**CL 78:1**

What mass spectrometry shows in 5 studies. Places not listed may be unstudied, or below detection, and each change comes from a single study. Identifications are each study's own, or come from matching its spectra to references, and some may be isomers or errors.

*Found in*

  kidney (Mus musculus)  2 studies
  subcutaneous adipose tissue (Homo sapiens)  1 study
  A375 cells (Homo sapiens)  1 study
  retina (Mus musculus)  1 study
  sciatic nerve (Mus musculus)  1 study
  blood plasma (Mus musculus)  1 study
  colon (Rattus norvegicus)  1 study
  intestinal neoplasm (Rattus norvegicus)  1 study

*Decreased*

  human A375 melanoma cells | vemurafenib-resistant vs parental | 2x (n=4)